Title: SMARCC2 – SWI/SNF related, matrix associated, actin dependent regulator of chromatin subfamily c member 2, Chlorocebus sabaeus

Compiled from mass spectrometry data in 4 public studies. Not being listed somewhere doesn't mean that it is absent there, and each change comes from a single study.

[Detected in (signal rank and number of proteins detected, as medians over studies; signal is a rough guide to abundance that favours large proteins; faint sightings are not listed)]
* COS-7 cells: no. 680 of 7900 (1 study)
* Vero E6 cells (Chlorocebus sabaeus with Severe acute respiratory syndrome coronavirus 2): no. 1000 of 4400 (3 studies, 820 to 1200)
* Vero E6 cells: no. 1300 of 5100 (2 studies, 1000 to 1700)